Clostridioides difficile CD630_23650 – ABC-type transport system,nitrate/sulfonate/taurine extracellular solute-binding protein

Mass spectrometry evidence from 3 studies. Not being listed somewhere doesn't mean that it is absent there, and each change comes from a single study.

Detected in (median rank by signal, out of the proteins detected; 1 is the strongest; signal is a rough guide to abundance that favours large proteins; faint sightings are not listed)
- cultured cells — rank 440 of 1700 (2 studies, 310 to 570)
- cultured cells (Clostridioides difficile with Agathobacter rectalis) — rank 880 of 1700 (1 study)

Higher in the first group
- spores of Clostridioides difficile 630 vs vegetative cells of Clostridioides difficile 630 grown in culture; spores vs vegetative cells: 6.7× (n=3)

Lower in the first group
- Clostridioides difficile 630 grown anaerobically in mGAM medium; co-culture with Agathobacter rectalis vs mono-culture: 4.3× (n=4)